# CTHT_0043530 2-oxoisovalerate dehydrogenase subunit alpha, Chaetomium thermophilum

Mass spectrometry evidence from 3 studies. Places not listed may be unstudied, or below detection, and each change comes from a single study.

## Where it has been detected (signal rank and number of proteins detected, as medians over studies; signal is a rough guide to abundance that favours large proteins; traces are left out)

mycelium — rank 190 of 3700 (1 study)
cultured cells — rank 640 of 5000 (1 study)

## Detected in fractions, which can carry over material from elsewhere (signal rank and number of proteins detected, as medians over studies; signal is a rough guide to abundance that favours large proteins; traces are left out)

cultured cells, high-molecular-weight SEC fractions — rank 160 of 3000 (1 study)